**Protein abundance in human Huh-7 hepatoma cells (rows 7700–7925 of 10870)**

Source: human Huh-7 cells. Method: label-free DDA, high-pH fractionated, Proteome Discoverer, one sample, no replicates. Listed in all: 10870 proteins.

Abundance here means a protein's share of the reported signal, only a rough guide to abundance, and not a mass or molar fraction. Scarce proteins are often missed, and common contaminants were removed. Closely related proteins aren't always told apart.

| rank | gene | protein name | share (ppm) |
| --- | --- | --- | --- |
| 7700 | PTOV1 | Prostate tumor-overexpressed gene 1 protein | 2.8 |
| 7701 | TP53I11 | Tumor protein p53-inducible protein 11 | 2.8 |
| 7702 | PITPNC1 | Cytoplasmic phosphatidylinositol transfer protein 1 | 2.8 |
| 7703 | ANKRD13C | Ankyrin repeat domain-containing protein 13C | 2.8 |
| 7704 | ADAP1 | Arf-GAP with dual PH domain-containing protein 1 | 2.8 |
| 7705 | TASP1 | Threonine aspartase 1 | 2.8 |
| 7706 | METTL8 | tRNA N(3)-cytidine methyltransferase METTL8, mitochondrial | 2.8 |
| 7707 | OLFML3 | Olfactomedin-like protein 3 | 2.8 |
| 7708 | NAPB | Beta-soluble NSF attachment protein | 2.8 |
| 7709 | CNEP1R1 | Nuclear envelope phosphatase-regulatory subunit 1 | 2.8 |
| 7710 | RGS3 | Regulator of G-protein signaling 3 | 2.8 |
| 7711 | SPOP | Speckle-type POZ protein | 2.7 |
| 7712 | PPP4R4 | Serine/threonine-protein phosphatase 4 regulatory subunit 4 | 2.7 |
| 7713 | ZNF770 | Zinc finger protein 770 | 2.7 |
| 7714 | CECR2 | Chromatin remodeling regulator CECR2 | 2.7 |
| 7715 | CARD10 | Caspase recruitment domain-containing protein 10 | 2.7 |
| 7716 | SLC26A2 | Sulfate transporter | 2.7 |
| 7717 | CNOT6 | CCR4-NOT transcription complex subunit 6 | 2.7 |
| 7718 | IRF2 | Interferon regulatory factor 2 | 2.7 |
| 7719 | CD82 | CD82 antigen | 2.7 |
| 7720 | RASA3 | Ras GTPase-activating protein 3 | 2.7 |
| 7721 | TCP11L1 | T-complex protein 11-like protein 1 | 2.7 |
| 7722 | RC3H2 | Roquin-2 | 2.7 |
| 7723 | ABLIM3 | Actin-binding LIM protein 3 | 2.7 |
| 7724 | ZBTB48 | Zinc finger and BTB domain-containing protein 48 | 2.7 |
| 7725 | PCDHGB5 | Protocadherin gamma-B5 | 2.7 |
| 7726 | ZNRF3 | E3 ubiquitin-protein ligase ZNRF3 | 2.7 |
| 7727 | BDP1 | Transcription factor TFIIIB component B'' homolog | 2.7 |
| 7728 | TWSG1 | Twisted gastrulation protein homolog 1 | 2.7 |
| 7729 | C11orf52 | Uncharacterized protein C11orf52 | 2.7 |
| 7730 | FUCA1 | Tissue alpha-L-fucosidase | 2.7 |
| 7731 | CYTH2 | Cytohesin-2 | 2.7 |
| 7732 | ATN1 | Atrophin-1 | 2.7 |
| 7733 | RETREG3 | Reticulophagy regulator 3 | 2.7 |
| 7734 | RHBDD2 | Rhomboid domain-containing protein 2 | 2.7 |
| 7735 | IFT88 | Intraflagellar transport protein 88 homolog | 2.7 |
| 7736 | YDJC | Carbohydrate deacetylase | 2.7 |
| 7737 | NKAPD1 | Uncharacterized protein NKAPD1 | 2.7 |
| 7738 | SDR39U1 | Epimerase family protein SDR39U1 | 2.7 |
| 7739 | JARID2 | Protein Jumonji | 2.7 |
| 7740 | ALKBH3 | Alpha-ketoglutarate-dependent dioxygenase alkB homolog 3 | 2.7 |
| 7741 | CCDC92 | Coiled-coil domain-containing protein 92 | 2.7 |
| 7742 | ALDH3B1 | Aldehyde dehydrogenase family 3 member B1 | 2.7 |
| 7743 | ADH6 | Alcohol dehydrogenase 6 | 2.7 |
| 7744 | TYW3 | tRNA wybutosine-synthesizing protein 3 homolog | 2.7 |
| 7745 | MOCS1 | Molybdenum cofactor biosynthesis protein 1 | 2.7 |
| 7746 | CES2 | Cocaine esterase | 2.7 |
| 7747 | ZFAND3 | AN1-type zinc finger protein 3 | 2.7 |
| 7748 | IP6K2 | Inositol hexakisphosphate kinase 2 | 2.7 |
| 7749 | TAF1B | TATA box-binding protein-associated factor RNA polymerase I subunit B | 2.7 |
| 7750 | NTS | Neurotensin/neuromedin N | 2.7 |
| 7751 | CADPS | Calcium-dependent secretion activator 1 | 2.7 |
| 7752 | OAF | Out at first protein homolog | 2.7 |
| 7753 | AP5M1 | AP-5 complex subunit mu-1 | 2.7 |
| 7754 | LRRC14 | Leucine-rich repeat-containing protein 14 | 2.6 |
| 7755 | BACE2 | Beta-secretase 2 | 2.6 |
| 7756 | IRF9 | Interferon regulatory factor 9 | 2.6 |
| 7757 | PPM1E | Protein phosphatase 1E | 2.6 |
| 7758 | MIER2 | Mesoderm induction early response protein 2 | 2.6 |
| 7759 | SMUG1 | Single-strand selective monofunctional uracil DNA glycosylase | 2.6 |
| 7760 | ZNF503 | Zinc finger protein 503 | 2.6 |
| 7761 | PIGW | Glucosaminyl-phosphatidylinositol-acyltransferase PIGW | 2.6 |
| 7762 | LRP8 | Low-density lipoprotein receptor-related protein 8 | 2.6 |
| 7763 | EMC9 | ER membrane protein complex subunit 9 | 2.6 |
| 7764 | NDUFB2 | NADH dehydrogenase [ubiquinone] 1 beta subcomplex subunit 2, mitochondrial | 2.6 |
| 7765 | GSKIP | GSK3B-interacting protein | 2.6 |
| 7766 | TMEM168 | Transmembrane protein 168 | 2.6 |
| 7767 | RAB27B | Ras-related protein Rab-27B | 2.6 |
| 7768 | G6PC3 | Glucose-6-phosphatase 3 | 2.6 |
| 7769 | BMAL1 | Basic helix-loop-helix ARNT-like protein 1 | 2.6 |
| 7770 | SLC39A11 | Zinc transporter ZIP11 | 2.6 |
| 7771 | BBC3 | Bcl-2-binding component 3, isoforms 1/2 | 2.6 |
| 7772 | GAB2 | GRB2-associated-binding protein 2 | 2.6 |
| 7773 | NFKBIL1 | NF-kappa-B inhibitor-like protein 1 | 2.6 |
| 7774 | LAMTOR4 | Ragulator complex protein LAMTOR4 | 2.6 |
| 7775 | POT1 | Protection of telomeres protein 1 | 2.6 |
| 7776 | LCORL | Ligand-dependent nuclear receptor corepressor-like protein | 2.6 |
| 7777 | POLL | DNA polymerase lambda | 2.6 |
| 7778 | ZNF526 | Zinc finger protein 526 | 2.6 |
| 7779 | RNF138 | E3 ubiquitin-protein ligase RNF138 | 2.6 |
| 7780 | ETV6 | Transcription factor ETV6 | 2.6 |
| 7781 | HELB | DNA helicase B | 2.6 |
| 7782 | DGKQ | Diacylglycerol kinase theta | 2.6 |
| 7783 | TM7SF2 | Delta(14)-sterol reductase TM7SF2 | 2.6 |
| 7784 | ECM1 | Extracellular matrix protein 1 | 2.6 |
| 7785 | TET2 | Methylcytosine dioxygenase TET2 | 2.6 |
| 7786 | CPNE7 | Copine-7 | 2.6 |
| 7787 | MRNIP | MRN complex-interacting protein | 2.6 |
| 7788 | HROB | Homologous recombination OB-fold protein | 2.6 |
| 7789 | ZNF746 | Zinc finger protein 746 | 2.6 |
| 7790 | SUMO3 | Small ubiquitin-related modifier 3 | 2.6 |
| 7791 | FAM98C | Protein FAM98C | 2.6 |
| 7792 | MAT1A | S-adenosylmethionine synthase isoform type-1 | 2.6 |
| 7793 | SLC26A1 | Sulfate anion transporter 1 | 2.6 |
| 7794 | ODC1 | Ornithine decarboxylase | 2.6 |
| 7795 | FGD6 | FYVE, RhoGEF and PH domain-containing protein 6 | 2.6 |
| 7796 | ZNF280D | Zinc finger protein 280D | 2.6 |
| 7797 | TMCC3 | Transmembrane and coiled-coil domain protein 3 | 2.6 |
| 7798 | ZNF197 | Zinc finger protein 197 | 2.6 |
| 7799 | PEDS1 | Plasmanylethanolamine desaturase 1 | 2.6 |
| 7800 | VAV3 | Guanine nucleotide exchange factor VAV3 | 2.6 |
| 7801 | CORO2B | Coronin-2B | 2.6 |
| 7802 | BAK1 | Bcl-2 homologous antagonist/killer | 2.6 |
| 7803 | UQCC4 | Ubiquinol-cytochrome c reductase complex assembly factor 4 | 2.6 |
| 7804 | MED29 | Mediator of RNA polymerase II transcription subunit 29 | 2.6 |
| 7805 | TNKS | Poly [ADP-ribose] polymerase tankyrase-1 | 2.6 |
| 7806 | IFIT3 | Interferon-induced protein with tetratricopeptide repeats 3 | 2.6 |
| 7807 | B4GALT5 | Beta-1,4-galactosyltransferase 5 | 2.5 |
| 7808 | TERF1 | Telomeric repeat-binding factor 1 | 2.5 |
| 7809 | ZNF691 | Zinc finger protein 691 | 2.5 |
| 7810 | SOX5 | Transcription factor SOX-5 | 2.5 |
| 7811 | GNG7 | Guanine nucleotide-binding protein G(I)/G(S)/G(O) subunit gamma-7 | 2.5 |
| 7812 | ARHGAP19 | Rho GTPase-activating protein 19 | 2.5 |
| 7813 | TEAD3 | Transcriptional enhancer factor TEF-5 | 2.5 |
| 7814 | FOSL1 | Fos-related antigen 1 | 2.5 |
| 7815 | TRIM13 | E3 ubiquitin-protein ligase TRIM13 | 2.5 |
| 7816 | BRF1 | Transcription factor IIIB 90 kDa subunit | 2.5 |
| 7817 | STING1 | Stimulator of interferon genes protein | 2.5 |
| 7818 | ID3 | DNA-binding protein inhibitor ID-3 | 2.5 |
| 7819 | HSPA12A | Heat shock 70 kDa protein 12A | 2.5 |
| 7820 | NOMO1 | BOS complex subunit NOMO1 | 2.5 |
| 7821 | SPATA2L | Spermatogenesis-associated protein 2-like protein | 2.5 |
| 7822 | LHFPL2 | LHFPL tetraspan subfamily member 2 protein | 2.5 |
| 7823 | KCNAB2 | Voltage-gated potassium channel subunit beta-2 | 2.5 |
| 7824 | FAM185A | Protein FAM185A | 2.5 |
| 7825 | TENM3 | Teneurin-3 | 2.5 |
| 7826 | MSRB2 | Methionine-R-sulfoxide reductase B2, mitochondrial | 2.5 |
| 7827 | FBXL3 | F-box/LRR-repeat protein 3 | 2.5 |
| 7828 | MAGEA3 | Melanoma-associated antigen 3 | 2.5 |
| 7829 | SCN9A | Sodium channel protein type 9 subunit alpha | 2.5 |
| 7830 | PRR14 | Proline-rich protein 14 | 2.5 |
| 7831 | RCCD1 | RCC1 domain-containing protein 1 | 2.5 |
| 7832 | JAK2 | Tyrosine-protein kinase JAK2 | 2.5 |
| 7833 | SV2A | Synaptic vesicle glycoprotein 2A | 2.5 |
| 7834 | ANXA9 | Annexin A9 | 2.5 |
| 7835 | NCOA1 | Nuclear receptor coactivator 1 | 2.5 |
| 7836 | KLHL25 | Kelch-like protein 25 | 2.5 |
| 7837 | PIGH | Phosphatidylinositol N-acetylglucosaminyltransferase subunit H | 2.5 |
| 7838 | KCTD21 | BTB/POZ domain-containing protein KCTD21 | 2.5 |
| 7839 | BTBD2 | BTB/POZ domain-containing protein 2 | 2.5 |
| 7840 | FAR2 | Fatty acyl-CoA reductase 2 | 2.5 |
| 7841 | ITGA4 | Integrin alpha-4 | 2.5 |
| 7842 | EPHA7 | Ephrin type-A receptor 7 | 2.5 |
| 7843 | CNTNAP2 | Contactin-associated protein-like 2 | 2.5 |
| 7844 | ANKH | Mineralization regulator ANKH | 2.5 |
| 7845 | SLC22A3 | Solute carrier family 22 member 3 | 2.5 |
| 7846 | HLA-E | HLA class I histocompatibility antigen, alpha chain E | 2.5 |
| 7847 | TMEM143 | Transmembrane protein 143 | 2.5 |
| 7848 | BCL6 | B-cell lymphoma 6 protein | 2.5 |
| 7849 | KLHDC2 | Kelch domain-containing protein 2 | 2.5 |
| 7850 | VAMP2 | Vesicle-associated membrane protein 2 | 2.5 |
| 7851 | APPBP2 | Amyloid protein-binding protein 2 | 2.5 |
| 7852 | DYRK2 | Dual specificity tyrosine-phosphorylation-regulated kinase 2 | 2.5 |
| 7853 | D2HGDH | D-2-hydroxyglutarate dehydrogenase, mitochondrial | 2.5 |
| 7854 | CDR2L | Cerebellar degeneration-related protein 2-like | 2.5 |
| 7855 | CAMK2B | Calcium/calmodulin-dependent protein kinase type II subunit beta | 2.5 |
| 7856 | PWWP2A | PWWP domain-containing protein 2A | 2.4 |
| 7857 | FSD1 | Fibronectin type III and SPRY domain-containing protein 1 | 2.4 |
| 7858 | CRY1 | Cryptochrome-1 | 2.4 |
| 7859 | ATP5MK | ATP synthase F(0) complex subunit k, mitochondrial | 2.4 |
| 7860 | ZMIZ2 | Zinc finger MIZ domain-containing protein 2 | 2.4 |
| 7861 | SUMF1 | Formylglycine-generating enzyme | 2.4 |
| 7862 | ERN1 | Serine/threonine-protein kinase/endoribonuclease IRE1 | 2.4 |
| 7863 | SPRY1 | Protein sprouty homolog 1 | 2.4 |
| 7864 | STARD13 | StAR-related lipid transfer protein 13 | 2.4 |
| 7865 | GPRC5A | Retinoic acid-induced protein 3 | 2.4 |
| 7866 | CTSV | Cathepsin L2 | 2.4 |
| 7867 | BRMS1L | Breast cancer metastasis-suppressor 1-like protein | 2.4 |
| 7868 | KCNN4 | Intermediate conductance calcium-activated potassium channel protein 4 | 2.4 |
| 7869 | TCEA2 | Transcription elongation factor A protein 2 | 2.4 |
| 7870 | PHLDA2 | Pleckstrin homology-like domain family A member 2 | 2.4 |
| 7871 | CMC1 | COX assembly mitochondrial protein homolog | 2.4 |
| 7872 | CCNL2 | Cyclin-L2 | 2.4 |
| 7873 | SERAC1 | Protein SERAC1 | 2.4 |
| 7874 | ADIPOR1 | Adiponectin receptor protein 1 | 2.4 |
| 7875 | NABP2 | SOSS complex subunit B1 | 2.4 |
| 7876 | WDTC1 | WD and tetratricopeptide repeats protein 1 | 2.4 |
| 7877 | FOLH1 | Glutamate carboxypeptidase 2 | 2.4 |
| 7878 | PPP2R2D | Serine/threonine-protein phosphatase 2A 55 kDa regulatory subunit B delta isoform | 2.4 |
| 7879 | COX7B | Cytochrome c oxidase subunit 7B, mitochondrial | 2.4 |
| 7880 | GPC4 | Glypican-4 | 2.4 |
| 7881 | ZBED5 | Zinc finger BED domain-containing protein 5 | 2.4 |
| 7882 | POLR2J | DNA-directed RNA polymerase II subunit RPB11-a | 2.4 |
| 7883 | TDRP | Testis development-related protein | 2.4 |
| 7884 | AGBL1 | Cytosolic carboxypeptidase 4 | 2.4 |
| 7885 | FOXJ3 | Forkhead box protein J3 | 2.4 |
| 7886 | THUMPD2 | U6 snRNA (guanine-N(2))-methyltransferase THUMPD2 | 2.4 |
| 7887 | CMPK2 | UMP-CMP kinase 2, mitochondrial | 2.4 |
| 7888 | MKNK2 | MAP kinase-interacting serine/threonine-protein kinase 2 | 2.4 |
| 7889 | FES | Tyrosine-protein kinase Fes/Fps | 2.4 |
| 7890 | ZCCHC2 | Zinc finger CCHC domain-containing protein 2 | 2.4 |
| 7891 | FRMD4A | FERM domain-containing protein 4A | 2.4 |
| 7892 | SLC26A11 | Sodium-independent sulfate anion transporter | 2.4 |
| 7893 | DGKD | Diacylglycerol kinase delta | 2.4 |
| 7894 | LIN37 | Protein lin-37 homolog | 2.4 |
| 7895 | ZBTB24 | Zinc finger and BTB domain-containing protein 24 | 2.4 |
| 7896 | ASNSD1 | Asparagine synthetase domain-containing protein 1 | 2.4 |
| 7897 | NFIL3 | Nuclear factor interleukin-3-regulated protein | 2.4 |
| 7898 | AFF3 | AF4/FMR2 family member 3 | 2.4 |
| 7899 | ZNF496 | Zinc finger protein 496 | 2.4 |
| 7900 | CDCP1 | CUB domain-containing protein 1 | 2.4 |
| 7901 | SLC25A44 | Solute carrier family 25 member 44 | 2.4 |
| 7902 | BOK | Bcl-2-related ovarian killer protein | 2.4 |
| 7903 | LIMK1 | LIM domain kinase 1 | 2.4 |
| 7904 | SIAH1 | E3 ubiquitin-protein ligase SIAH1 | 2.4 |
| 7905 | SEC16B | Protein transport protein Sec16B | 2.4 |
| 7906 | MLLT3 | Protein AF-9 | 2.4 |
| 7907 | LCOR | Ligand-dependent corepressor | 2.4 |
| 7908 | YBX2 | Y-box-binding protein 2 | 2.4 |
| 7909 | LRMDA | Leucine-rich melanocyte differentiation-associated protein | 2.4 |
| 7910 | AADAC | Arylacetamide deacetylase | 2.4 |
| 7911 | NAPEPLD | N-acyl-phosphatidylethanolamine-hydrolyzing phospholipase D | 2.4 |
| 7912 | PPP1R12B | Protein phosphatase 1 regulatory subunit 12B | 2.4 |
| 7913 | TBC1D14 | TBC1 domain family member 14 | 2.4 |
| 7914 | GALNT16 | Polypeptide N-acetylgalactosaminyltransferase 16 | 2.4 |
| 7915 | ATP10D | Phospholipid-transporting ATPase VD | 2.4 |
| 7916 | TMEM161A | Transmembrane protein 161A | 2.4 |
| 7917 | SPRTN | DNA-dependent metalloprotease SPRTN | 2.3 |
| 7918 | CENPP | Centromere protein P | 2.3 |
| 7919 | SYK | Tyrosine-protein kinase SYK | 2.3 |
| 7920 | ZNF280B | Zinc finger protein 280B | 2.3 |
| 7921 | DTNB | Dystrobrevin beta | 2.3 |
| 7922 | RIN3 | Ras and Rab interactor 3 | 2.3 |
| 7923 | INA | Alpha-internexin | 2.3 |
| 7924 | SOS2 | Son of sevenless homolog 2 | 2.3 |
| 7925 | LYST | Lysosomal-trafficking regulator | 2.3 |